== CutA divalent cation tolerance homolog (CUTA) in Equus caballus ==

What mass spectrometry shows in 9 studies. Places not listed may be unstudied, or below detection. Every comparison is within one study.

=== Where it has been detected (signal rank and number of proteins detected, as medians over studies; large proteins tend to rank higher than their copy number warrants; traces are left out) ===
left atrium	no. 430 of 3100 (3 studies, 290 to 1000)
seminal plasma	no. 240 of 550 (1 study)
endometrium	no. 480 of 2000 (1 study)
left ventricle	no. 730 of 3600 (2 studies, 460 to 1000)
right atrium	no. 760 of 3900 (2 studies, 450 to 1100)
right ventricle	no. 1200 of 4600 (1 study)
myofibroblasts	no. 1400 of 3200 (1 study)
deep digital flexor tendon	no. 1700 of 3900 (1 study)
common digital extensor tendon	no. 1700 of 3800 (1 study)
articular cartilage	no. 1600 of 3000 (1 study)
superficial digital flexor tendon	no. 2000 of 4600 (1 study)

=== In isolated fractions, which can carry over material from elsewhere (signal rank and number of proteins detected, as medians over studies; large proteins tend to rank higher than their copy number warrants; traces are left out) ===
blood plasma, depleted of abundant proteins	no. 240 of 930 (1 study)